## Arrdc1 – Arrestin domain-containing protein 1 in Mus musculus

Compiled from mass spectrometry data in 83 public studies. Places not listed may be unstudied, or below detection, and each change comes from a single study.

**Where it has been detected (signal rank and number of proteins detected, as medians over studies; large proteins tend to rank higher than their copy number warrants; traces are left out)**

oocytes | no. 1300 of 3600 (2 studies, 1100 to 1500)
mini-oocytes | no. 1800 of 6000 (1 study)
kidney glomerulus | no. 2400 of 8800 (1 study)
pancreatic cancer organoids | no. 1800 of 5100 (1 study)
full-grown oocytes | no. 1700 of 3800 (2 studies, 1400 to 2000)
MII oocytes | no. 2200 of 5200 (2 studies, 1700 to 2800)
naive CD4+ T cells | no. 2300 of 4500 (1 study)
late 2-cell embryo | no. 2500 of 5200 (2 studies, 2000 to 3000)
late 1-cell embryo | no. 2500 of 5200 (2 studies, 2100 to 3000)
B cells | no. 3300 of 7500 (1 study)
T-cell blasts | no. 2400 of 4100 (1 study)
Th17 cells | no. 3000 of 6000 (1 study)
bone marrow-derived macrophages | no. 3400 of 6300 (3 studies, 3400 to 4300)
bone marrow neutrophils | no. 2800 of 4200 (1 study)
mast cells | no. 3500 of 6600 (1 study)
kidney tubules | no. 3400 of 6100 (2 studies, 3200 to 3700)
cultured microglia | no. 3700 of 7000 (1 study)
alveolar macrophages | no. 2800 of 4000 (1 study)
lung | no. 3800 of 7400 (8 studies, middle half 3500 to 4100)
T cells | no. 4000 of 7400 (1 study)
preosteoclasts | no. 3600 of 5600 (1 study)
cytotoxic T cells | no. 3800 of 6300 (2 studies, 3600 to 4000)
hematopoietic progenitor cells | no. 4000 of 6600 (1 study)
mIMCD3 cells | no. 3700 of 5400 (1 study)
glomeruli | no. 4900 of 9700 (1 study)
pancreatic cancer cells | no. 4300 of 7100 (1 study)
small cell lung cancer cells | no. 3900 of 5700 (1 study)
BV-2 cells | no. 4600 of 8100 (1 study)
podocytes | no. 4500 of 7400 (1 study)
spinal cord macrophages | no. 4800 of 8400 (1 study)
kidney | no. 4600 of 7400 (3 studies, 810 to 7000)
bone marrow | no. 4700 of 7600 (2 studies, 4200 to 5100)
CD8+ T cells | no. 4400 of 6800 (8 studies, middle half 3900 to 4700)
activated B cells | no. 4800 of 7800 (2 studies, 4200 to 5300)
CD4+ T cells | no. 4600 of 7400 (2 studies, 4600 to 4700)
splenic red pulp macrophages | no. 4400 of 6400 (1 study)
IMG microglial cells | no. 4900 of 7700 (2 studies)
microglia | no. 4700 of 7000 (1 study)
stomach | no. 4800 of 7400 (2 studies, 4700 to 5000)
small intestine | no. 4700 of 6900 (1 study)
thymus | no. 5500 of 8000 (1 study)
blood progenitor cells | no. 5700 of 8300 (1 study)
colon | no. 6100 of 9400 (2 studies, 5700 to 6500)
spleen | no. 6000 of 8600 (2 studies, 5600 to 6300)

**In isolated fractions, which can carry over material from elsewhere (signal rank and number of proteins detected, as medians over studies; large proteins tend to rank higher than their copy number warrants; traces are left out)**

4T1 cells, small extracellular vesicles | no. 48 of 3300 (2 studies, 6 to 91)
T-cell blasts, exosomes | no. 240 of 3100 (1 study)
cytotoxic T cells, extracellular vesicles | no. 220 of 1500 (1 study)
T-cell blasts, T-cell immunological synaptosomes | no. 350 of 3300 (1 study)
HCA1 hepatocellular carcinoma cells, extracellular vesicles | no. 170 of 560 (1 study)
TKE2 cells, extracellular vesicles | no. 270 of 1200 (1 study)
dermal microvascular endothelial cells, extracellular vesicles | no. 660 of 3300 (1 study)
SCLC cells, extracellular vesicles | no. 620 of 2300 (1 study)
brain endothelial cells, extracellular vesicles | no. 1100 of 4900 (1 study)

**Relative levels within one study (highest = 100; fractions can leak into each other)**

MII oocytes 100, 4-cell embryo 88, late 2-cell embryo 83, morula 83, down to blastocyst 43
cultured microglia 100, BV-2 cells 53, microglia 37
fractions of 4T1 cells: small extracellular vesicles 100, motile vesicles 2, large extracellular vesicles 1, 2800 g pellet 1, down to blebbisomes 1

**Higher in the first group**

activated vs naive — primary B cells from mouse lymph nodes — 2.4-fold (n=3)
LPS and IL-4 (24 h) vs naive — CD19+ B cells sorted from lymph nodes of adult C57BL/6 mice — 2.2-fold (n=3)
anti-CD40 (40 h) vs naive — B cells purified from lymph nodes of adult C57BL/6 mice — 2.8-fold (n=3)
anti-CD40 + IL-4 (40 h) vs naive — B cells purified from lymph nodes of adult C57BL/6 mice — 2-fold (n=3)
anti-IgM (40 h) vs naive — B cells purified from lymph nodes of adult C57BL/6 mice — 2.6-fold (n=3)
anti-IgM + anti-CD40 (40 h) vs naive — B cells purified from lymph nodes of adult C57BL/6 mice — 2.2-fold (n=3); this study has 2 more such comparisons
Compound 27 Elovl1 inhibitor (7 days) vs vehicle — membrane fraction of bone marrow cells from INR leukemic mice co-cultured with bone marrow endothelial cells — 2.1-fold (n=3)
DSS colitis day 80 vs healthy — decellularized extracellular matrix of colon from mice — 2.1-fold (n=5)
differentiated enterocyte-like state (Wnt inhibition with IWP-2) vs crypt-like state (Wnt stimulation with CHIR99021) — mini-gut organoids grown from mouse Lgr5+ intestinal stem cells in Matrigel — 1.9-fold (n=3)
differentiated (Wnt inhibition, IWP-2) vs crypt-like (Wnt stimulation, CHIR99021) — mini-gut organoids grown in Matrigel from mouse Lgr5+ intestinal stem cells — 1.9-fold (n=3)
day 21 vs day 7 of osteogenic differentiation — matrix vesicles isolated from extracellular matrix of MC3T3-E1 mouse osteoblast cultures — 2-fold (n=3)
postnatal day 5 vs day 2 — oocytes isolated from mouse ovaries — 2.8-fold (n=6)
postnatal day 15 vs day 10 — oocytes isolated from mouse ovaries — 2-fold (n=6)
cerulein-induced acute pancreatitis vs sham — pancreas of mice — 1.7-fold (n=6)

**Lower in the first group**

blastocyst vs full-grown oocyte — blastocysts from C57BL/6J female x PWK/PhJ male mice, cultured in vitro from 8-cell embryos vs full-grown oocytes of C57BL/6J female mice — quantified only in Full-grown oocyte (n=2)
4 weeks vs 1 week of age — brain of C57BL/6J mice — 1.6-fold (n=9)
CD3/CD28 activation for 48 h vs non-stimulated, empty vector — primary CD4+ T cells from mice transduced with an empty vector — 1.7-fold (n=4)
CYLD-deficient vs wild-type, day 3 of reprogramming — mouse embryonic fibroblasts and early iPSC colonies during reprogramming with Yamanaka factors — 1.7-fold (n=3)
Pam3CSK4 priming then transfected Kdo2-lipid A vs untreated — immortalized bone-marrow-derived macrophages from mice — quantified only in Untreated (n=3)
LPS (6 h) vs untreated — immortalized mouse macrophages (wild type) — 2.8-fold (n=3)
LPS (24 h) vs untreated — immortalized mouse macrophages (wild type) — 3.3-fold (n=3)
LPS (6 h) vs untreated, in MARCKS knockout cells — immortalized mouse macrophages with CRISPR MARCKS knockout — 4.4-fold (n=3)
LPS (24 h) vs untreated, in MARCKS knockout cells — immortalized mouse macrophages with CRISPR MARCKS knockout — 3.7-fold (n=3)
Coxiella burnetii infection vs uninfected — extracellular vesicles from J774 mouse macrophage cultures — 2.9-fold
low arginine vs normal arginine medium, both with DMSO — mouse MBEC4 brain microvascular endothelial cells — 1.6-fold (n=3)
low arginine vs normal arginine medium, both with GCN2iB — mouse MBEC4 brain microvascular endothelial cells — 2.2-fold (n=3)
Ndufs4 knockout vs non-targeting control — allograft tumors of mouse melanoma cells grown in C57BL/6 mice — 1.4-fold (n=4)
cold (5 °C) vs thermoneutral (30 °C), 3 weeks — subcutaneous white adipose tissue of male C57BL/6J mice — 1.9-fold (n=5)

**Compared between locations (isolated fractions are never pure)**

big EVs vs small EVs — Mus musculus 4T1 cells — quantified only in small EVs (n=3)
MoVes vs small EVs — extracellular vesicles from mouse 4T1 breast cancer cells — 48-fold lower (n=3)
MoVes vs large EVs — extracellular vesicles from mouse 4T1 breast cancer cells — 2.5-fold higher (n=3)
pDC vs cDC2 — Mus musculus — 3.9-fold lower (n=4)
TIS vs parental cell lysate — Mus musculus T-cell blasts — 36-fold higher (n=3)
exosomes vs parental cell lysate — Mus musculus T-cell blasts — 97-fold higher (n=3)
TIS vs parental cell lysate — Mus musculus T-cell blasts — 23-fold higher (n=3)
exosomes vs parental cell lysate — Mus musculus T-cell blasts — 52-fold higher (n=3)